# Putative amino acid ABC transporter, substrate-binding protein (LPU83_3992), Rhizobium favelukesii [W6RL24]

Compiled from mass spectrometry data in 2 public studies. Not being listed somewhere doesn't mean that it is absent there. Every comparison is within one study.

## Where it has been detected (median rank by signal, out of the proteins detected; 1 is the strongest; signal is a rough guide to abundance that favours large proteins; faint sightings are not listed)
• cultured cells [#450 of 3300 (1 study)]

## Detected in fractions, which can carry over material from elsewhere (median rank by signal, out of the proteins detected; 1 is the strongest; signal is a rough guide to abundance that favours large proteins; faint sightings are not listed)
• cultured cells, culture medium [#44 of 1000 (1 study)]
• cultured cells, cytosol [#220 of 1800 (1 study)]